# Epoxide hydrolase (EPHX1) in Canis lupus

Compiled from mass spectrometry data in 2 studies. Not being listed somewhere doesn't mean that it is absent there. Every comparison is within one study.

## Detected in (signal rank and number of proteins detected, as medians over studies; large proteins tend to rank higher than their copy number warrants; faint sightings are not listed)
• mammary tumor | rank 700 of 2000 (1 study)

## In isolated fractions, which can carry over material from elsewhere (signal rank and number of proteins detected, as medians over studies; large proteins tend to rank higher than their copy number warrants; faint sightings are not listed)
• duodenum, mucus | rank 660 of 3300 (1 study)
• jejunum, mucus | rank 940 of 3500 (1 study)